**SPATA6L Spermatogenesis associated 6-like protein, Homo sapiens**

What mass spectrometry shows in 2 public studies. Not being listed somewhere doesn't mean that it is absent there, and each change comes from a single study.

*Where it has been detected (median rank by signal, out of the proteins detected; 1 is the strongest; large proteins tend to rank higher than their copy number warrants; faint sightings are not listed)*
nasal epithelium ALI culture; rank 2100 of 4300 (1 study)
nasal epithelium ALI culture (Homo sapiens with Severe acute respiratory syndrome coronavirus 2); rank 2200 of 4300 (1 study)

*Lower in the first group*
laser-microdissected epithelial cells from human fallopian tube lesions and high-grade serous carcinoma; STIL vs FOXJ1-negative epithelium: 6-fold (n=8)
laser-microdissected epithelial cells from human fallopian tube lesions and high-grade serous carcinoma; invasive carcinoma vs FOXJ1-negative epithelium: quantified only in FOXJ1 negative (n=6)

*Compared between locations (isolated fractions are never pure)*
laser-microdissected epithelial cells from human fallopian tube lesions and high-grade serous carcinoma; FOXJ1-positive vs FOXJ1-negative epithelium: 3.6-fold higher (n=25)